**Homo sapiens ADGRF5 Adhesion G protein-coupled receptor F5**

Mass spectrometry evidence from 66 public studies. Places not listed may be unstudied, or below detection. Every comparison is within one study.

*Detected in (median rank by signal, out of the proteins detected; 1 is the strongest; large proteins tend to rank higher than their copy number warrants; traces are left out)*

COR-L24 cells | no. 590 of 8500 (1 study)
blood serum | no. 280 of 450 (1 study)
blood plasma | no. 390 of 840 (5 studies, 160 to 480)
urine | no. 610 of 1300 (6 studies, 420 to 980)
iPSC-derived endothelial cells | no. 1400 of 6700 (1 study)
bronchoalveolar lavage fluid | no. 780 of 1900 (2 studies, 700 to 860)
blood outgrowth endothelial cells | no. 1900 of 8300 (1 study)
cardiac endothelial cells | no. 2200 of 8400 (1 study)
liver sinusoidal endothelial cells | no. 2100 of 6800 (1 study)
MDA-MB-231 cells | no. 2100 of 6200 (13 studies, middle half 1900 to 4200)
endothelial colony forming cells | no. 2600 of 8300 (1 study)
aortic endothelial cells | no. 2000 of 3700 (1 study)
lung microvascular endothelial cells | no. 2300 of 4600 (1 study)
liver endothelial cells | no. 3200 of 8400 (1 study)
SUM159PT cells | no. 3000 of 6800 (2 studies, 2700 to 3300)
22Rv1 cells | no. 2700 of 5100 (1 study)
luminal progenitor cells | no. 2900 of 5800 (1 study)
ABC-1 cells | no. 2200 of 3300 (1 study)
coronary artery smooth muscle cells | no. 2400 of 3800 (1 study)
lung endothelial cells | no. 3800 of 8500 (1 study)
dermal lymphatic endothelial cells | no. 2900 of 4600 (1 study)
kidney endothelial cells | no. 4100 of 8500 (1 study)
dermal microvascular endothelial cells | no. 3700 of 6500 (1 study)
kidney | no. 3800 of 6400 (1 study)
placenta barrier model | no. 4000 of 7000 (1 study)
Hs 578T cells | no. 3700 of 5500 (1 study)
lung | no. 5000 of 9800 (2 studies, 4200 to 5800)
cardiac organoids | no. 4500 of 6600 (1 study)
brain endothelial cells | no. 5700 of 8500 (1 study)

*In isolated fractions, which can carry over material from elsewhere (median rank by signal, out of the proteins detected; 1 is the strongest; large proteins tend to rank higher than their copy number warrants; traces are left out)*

blood serum, depleted of abundant proteins | no. 260 of 1100 (1 study)
blood plasma, depleted of abundant proteins | no. 330 of 1300 (4 studies, 120 to 460)

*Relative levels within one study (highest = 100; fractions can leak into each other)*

HCC1187 cells 100, BT-549 cells 20, HCC1569 cells 17, HCC1937 cells 17, down to LCC2 cells 13
MDA-MB-231 cells 100, HCC2157 cells 44, HCC1937 cells 37, HCC1599 cells 31, down to BT-549 cells 28
liver sinusoidal endothelial cells 100, hepatocytes 6
COR-L24 cells 100
fractions of MDA-MB-231 cells: motile vesicles 100, small extracellular vesicles 44, blebbisomes 25, large extracellular vesicles 24

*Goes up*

term vs second trimester gestation [extracellular vesicles isolated from human amniotic fluid]: 12× (n=6)
subarachnoid hemorrhage vs control [cerebrospinal fluid from human patients]: 1.8× (n=4)
STM METTL3 inhibitor vs DMSO [cultured human cells]: 2× (n=4)
iPSC-derived endothelial cells (day 21) vs undifferentiated iPSCs [human iPSC-derived endothelial cells vs human induced pluripotent stem cells]: quantified only in iEC (n=3)
palbociclib (7 days) vs DMSO, in serum-containing medium [human MDA-MB-231 breast cancer cells]: 4.4× (n=2)
palbociclib (7 days) vs DMSO, serum-free medium for the last 24 h [human MDA-MB-231 breast cancer cells]: 3× (n=3)
palbociclib (7 days) vs DMSO [serum-free culture medium of human MDA-MB-231 breast cancer cells]: 2.1× (n=3)
chloroquine vs untreated [small extracellular vesicles from human triple-negative breast cancer cells]: 1.9× (n=3)
chloroquine vs untreated, both in MAP1LC3B knockout [small extracellular vesicles from human triple-negative breast cancer cells]: 1.6× (n=2)

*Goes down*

triple-negative breast tumor vs matched adjacent non-tumor tissue [surgically resected breast tissue from patients with triple-negative breast cancer]: 2.8× (n=9)
rosiglitazone vs solvent control [adipocytes differentiated in culture from stromal vascular fraction cells of human subcutaneous adipose tissue]: 1.7× (n=7)
lung tumor vs normal tumor-adjacent tissue [lung tissue of non-small cell lung cancer patients]: 2× (n=25)
squamous cell carcinoma vs adenocarcinoma [early-stage non-small cell lung cancer tumours]: 1.8× (n=32)
large cell carcinoma vs adenocarcinoma [early-stage non-small cell lung cancer tumours]: 1.6× (n=22)
large cell neuroendocrine carcinoma vs adenocarcinoma [early-stage non-small cell lung cancer tumours]: 1.5× (n=10)
TR-57 (150 nM, 48 h) vs DMSO vehicle [human MDA-MB-231 triple-negative breast cancer cells]: 2.7× (n=11)
CKD stage 5 vs healthy controls [urine of adult people]: 3.6× (n=6)
recipients 4 weeks after transplantation vs donors before transplantation [urine of people in living kidney transplantation]: 1.9× (n=23)

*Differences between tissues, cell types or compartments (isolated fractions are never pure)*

blood outgrowth endothelial cells vs umbilical vein endothelial cells, both untreated [Homo sapiens]: 15× higher (n=3)
isolated cerebral vessels vs bulk cortical tissue [cortical brain tissue of healthy adult humans]: 11× higher (n=4)
immortalized HCMEC/D3 cells vs primary HBMVEC [Homo sapiens]: 2.1× lower (n=3)
HUVECs vs iPSCs [Homo sapiens]: quantified only in HUVEC (n=3)
liver sinusoidal endothelial cells vs hepatocytes [Homo sapiens]: 17× higher (n=3)
MoVes vs small EVs [extracellular vesicles from human MDA-MB-231 breast cancer cells]: 2.3× higher (n=3)
subacromial bursa vs supraspinatus tendon [Homo sapiens]: 1.9× higher (n=7)